**Homo sapiens TXNDC11 (Thioredoxin domain-containing protein 11)**

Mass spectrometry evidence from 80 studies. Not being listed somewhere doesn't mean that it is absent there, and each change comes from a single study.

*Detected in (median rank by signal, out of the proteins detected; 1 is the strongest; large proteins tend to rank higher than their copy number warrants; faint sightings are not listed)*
- NCI-H929 cells  no. 2100 of 8500 (1 study)
- bone marrow plasma cells  no. 1700 of 4900 (2 studies, 1400 to 2100)
- liver metastasis  no. 2500 of 7000 (1 study)
- MM.1S cells  no. 2500 of 6100 (6 studies, 1600 to 3300)
- THP-1 macrophages (Homo sapiens with Vaccinia virus)  no. 2700 of 7200 (1 study)
- HFFF2 cells  no. 2600 of 6700 (1 study)
- THP-1 macrophages  no. 2900 of 7100 (1 study)
- endothelial colony forming cells  no. 3400 of 8300 (1 study)
- iPSC-derived macrophages  no. 3800 of 9100 (1 study)
- HFFF2 cells (Homo sapiens with Human betaherpesvirus 5)  no. 3300 of 6800 (1 study)
- articular chondrocytes  no. 3400 of 7200 (1 study)
- hepatocytes  no. 2900 of 5200 (2 studies, 2700 to 3100)
- K562 cells  no. 3600 of 7500 (2 studies, 2900 to 4300)
- AMO-1 cells  no. 3200 of 5300 (1 study)
- N/TERT-1 keratinocytes  no. 3700 of 6900 (1 study)
- head and neck squamous cell carcinoma tumor  no. 4400 of 9200 (1 study)
- liver spheroids  no. 3600 of 5900 (1 study)
- JJN-3 cells  no. 4300 of 8400 (1 study)
- HepG2 cells  no. 4400 of 8200 (9 studies, middle half 3900 to 5100)
- liver  no. 4000 of 6700 (2 studies, 3800 to 4100)
- mesenchymal stem cells  no. 4100 of 6800 (1 study)
- HCT116 cells  no. 4800 of 9100 (2 studies, 3400 to 6100)
- pancreatic tumor  no. 4600 of 8200 (2 studies, 4400 to 4700)
- cultured cancer cells  no. 4600 of 8300 (1 study)
- Huh7 cells (Homo sapiens with MERS coronavirus)  no. 4400 of 6900 (1 study)
- 1321N1 cells  no. 5600 of 11000 (1 study)
- HFFF-TERT fibroblasts (Homo sapiens with Human betaherpesvirus 5)  no. 4800 of 7800 (1 study)
- PANC-1 cells  no. 4900 of 7800 (1 study)
- Huh7 cells (Homo sapiens with SARS coronavirus)  no. 4400 of 6500 (1 study)
- Huh7 cells  no. 4800 of 7500 (4 studies, 4700 to 5000)
- OPM-2 cells  no. 5000 of 8100 (1 study)
- MDA-MB-468 cells  no. 5800 of 11000 (1 study)
- D283 Med cells  no. 5500 of 9600 (1 study)
- bone marrow mesenchymal stem cells  no. 4700 of 7100 (1 study)
- Calu-3 cells  no. 4800 of 7400 (1 study)
- HT-1080 cells  no. 5300 of 8500 (2 studies, 5100 to 5500)
- SK-MEL-28 cells  no. 5900 of 11000 (1 study)
- lung  no. 5700 of 9800 (2 studies, 5500 to 5900)
- A549 cells (Homo sapiens with Influenza A virus)  no. 5300 of 8600 (1 study)
- osteoblasts  no. 4900 of 7100 (1 study)
- Huh7 cells (Homo sapiens with Severe acute respiratory syndrome coronavirus 2)  no. 5100 of 7600 (1 study)
- ARPE-19 cells  no. 5300 of 8300 (1 study)
- TT cells  no. 5300 of 8100 (1 study)
- Calu-3 cells (Homo sapiens with Severe acute respiratory syndrome coronavirus 2)  no. 5100 of 7400 (1 study)
- SU.86.86 cells  no. 5400 of 7900 (1 study)
- MCF7 cells  no. 5500 of 8200 (2 studies, 5200 to 5900)
- LP-1 cells  no. 5600 of 8100 (1 study)
- iPSC-derived cardiomyocytes  no. 6500 of 11000 (1 study)
- prostate cancer cells  no. 6200 of 9600 (1 study)
- colorectal tumor  no. 6500 of 10000 (1 study)
- Merkel cell carcinoma xenograft tumor (Homo sapiens with Mus musculus)  no. 6900 of 11000 (1 study)
- LS180 cells  no. 7300 of 11000 (1 study)

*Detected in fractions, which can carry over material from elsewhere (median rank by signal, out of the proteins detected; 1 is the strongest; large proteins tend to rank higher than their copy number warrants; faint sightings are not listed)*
- plasma cells, cell surface  no. 540 of 3500 (1 study)
- myeloma plasma cells, cell surface  no. 600 of 2000 (1 study)
- HEK293T cells, REEP5-positive ER membrane vesicles  no. 1100 of 3700 (1 study)
- HEK293T cells, microsomes  no. 1700 of 6400 (1 study)

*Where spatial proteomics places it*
- endoplasmic reticulum  HEK293 cells, SGBS adipocytes, THP-1 cells

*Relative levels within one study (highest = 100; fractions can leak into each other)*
- hepatocytes 100, Kupffer cells 13, liver sinusoidal endothelial cells 11, hepatic stellate cells 7
- HuH-6 cells 100, HepG2 cells 37, PLC/PRF/5 cells 31, SNU-182 cells 21, down to PH5CH hepatocytes 5
- Huh-6 cells 100, HepG2 cells 36, PLC/PRF/5 cells 31, SNU-182 cells 20, down to PH5CM-LTb1 cells 5
- fractions of HEK293T cells: SEC61b-positive ER membrane vesicles 100, microsomes 22, whole 9

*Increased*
- EBV infection (2 days) vs uninfected [primary B cells isolated from human peripheral blood and cultured]: 1.6× (n=3)
- EBV infection (4 days) vs uninfected [primary B cells isolated from human peripheral blood and cultured]: 2.1× (n=3)
- EBV infection (7 days) vs uninfected [primary B cells isolated from human peripheral blood and cultured]: 2.6× (n=3)
- EBV infection (14 days) vs uninfected [primary B cells isolated from human peripheral blood and cultured]: 3.1× (n=3)
- EBV infection (28 days) vs uninfected [primary B cells isolated from human peripheral blood and cultured]: 6.3× (n=3)
- differentiated cells vs stem cells [differentiated epithelial cells of human colon organoids grown in vitro vs stem cells of human colon organoids grown in vitro]: 1.9× (n=3)
- Torin plus ATR inhibitor vs Torin alone [cultured human cells (FamC set)]: 1.5× (n=4)
- day 4 vs day 0 of neuronal differentiation [H9 human embryonic stem cells differentiating into induced neurons by NGN2 induction]: 1.4× (n=2)
- day 6 vs day 0 of neuronal differentiation [H9 human embryonic stem cells differentiating into induced neurons by NGN2 induction]: 1.5× (n=2)
- day 8 vs day 0 of neuronal differentiation [H9 human embryonic stem cells differentiating into induced neurons by NGN2 induction]: 1.8× (n=2)
- day 10 vs day 0 of neuronal differentiation [H9 human embryonic stem cells differentiating into induced neurons by NGN2 induction]: 1.6× (n=2)
- day 12 vs day 0 of neuronal differentiation [H9 human embryonic stem cells differentiating into induced neurons by NGN2 induction]: 1.4× (n=2)
- day 7 of differentiation vs day 0 iPSCs [human Ff-I01 iPSCs differentiated into hepatocyte-like cells in 2D culture]: 1.7× (n=3)
- day 9 of differentiation vs day 0 iPSCs [human Ff-I01 iPSCs differentiated into hepatocyte-like cells in 2D culture]: 2× (n=3)
- day 11 of differentiation vs day 0 iPSCs [human Ff-I01 iPSCs differentiated into hepatocyte-like cells in 2D culture]: 3× (n=3)
- day 13 of differentiation vs day 0 iPSCs [human Ff-I01 iPSCs differentiated into hepatocyte-like cells in 2D culture]: 6.4× (n=3); this study has 2 more such comparisons
- 10 nM R1881 vs ethanol vehicle [human LNCaP cells grown in charcoal-stripped serum medium]: 1.6× (n=3)
- compound T (48 h) vs DMSO [human LNCaP cells]: 1.6× (n=3)
- rosiglitazone vs DMSO (4 days) [in vitro differentiated human SGBS adipocytes]: 1.5× (n=4)
- 10 µM TBBPS vs DMSO (8 days) [in vitro differentiated human SGBS adipocytes]: 1.6× (n=4)
- differentiation for 10 days vs undifferentiated, wild type [human SH-SY5Y neuroblastoma cells]: quantified only in WT differentiated 10 (n=3)
- MVA infection (12 h) vs mock-infected (12 h) [PMA-differentiated human THP-1 macrophages]: 1.3× (n=2)
- MVA infection with cytosine arabinoside (12 h) vs mock-infected (12 h) [PMA-differentiated human THP-1 macrophages]: 1.3× (n=2)

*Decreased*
- Torin vs DMSO [cultured human cells (FamC set)]: 1.4× (n=4)
- CB039 (24 h) vs DMSO [human HCT-116 colon cancer cells]: 1.8× (n=4)
- CB093 (24 h) vs DMSO [human HCT-116 colon cancer cells]: 1.6× (n=4)
- hypoxia (1% O2, 1 week) vs normoxia (21% O2) [human HEK293 wild-type cells]: quantified only in Normoxia (n=3)
- dexamethasone vs solvent control [human MM1.S multiple myeloma cells]: 1.5× (n=4)
- 2 days after wounding vs 1 day after wounding [full-thickness skin biopsies from leg wounds of healthy older adults]: 1.5× (n=14)
- 7 days after wounding vs 1 day after wounding [full-thickness skin biopsies from leg wounds of healthy older adults]: 1.4× (n=14)

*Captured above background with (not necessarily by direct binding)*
- IL-23alpha co-IP vs empty vector, both UV-irradiated [co-immunoprecipitates from transfected human cells]: quantified only in IL-23alpha wt UV (n=3)
- GPER1-APEX2 with estradiol vs APEX2-NES control [streptavidin pull-downs of biotinylated proteins from human HEK293T cells transiently expressing APEX2 fusion proteins]: quantified only in GPER1-APEX2 + E2 (n=3)
- PLD3-FLAG pull-down vs untagged PLD3 control [anti-FLAG pull-downs from human HEK293T cells co-expressing PLD3 and FICD]: quantified only in PLD3-FLAG bait (n=3)
- wild-type envelope pull-down vs control pull-down [anti-FLAG pull-downs from human Huh7 cells expressing FLAG-tagged dengue virus envelope protein]: quantified only in Huh7 WT E (n=3)
- E273T envelope pull-down vs control pull-down [anti-FLAG pull-downs from human Huh7 cells expressing FLAG-tagged dengue virus envelope protein]: quantified only in Huh7 E273T (n=3)

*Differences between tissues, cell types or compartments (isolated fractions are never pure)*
- hepatic stellate cells vs hepatocytes [Homo sapiens]: 11× lower (n=3)
- liver sinusoidal endothelial cells vs hepatocytes [Homo sapiens]: 7.3× lower (n=3)